## GH10459p (TBC1D5) in Drosophila melanogaster

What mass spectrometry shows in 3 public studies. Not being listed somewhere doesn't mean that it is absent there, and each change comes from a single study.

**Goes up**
Drosophila S2R+ cells; Fl(2)d knockdown vs lacZ control knockdown: quantified only in Fl(2)d knockdown (n=4)

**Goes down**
fat body of third instar Drosophila melanogaster larvae; POLγ exonuclease-deficient mtDNA mutator vs tamas wild-type control: 1.5-fold (n=4)

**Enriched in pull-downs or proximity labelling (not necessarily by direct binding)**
anti-GFP pull-downs from salivary glands of third instar Drosophila melanogaster larvae; MIM-Emerald pull-down vs yw control pull-down: 3.5-fold (n=4)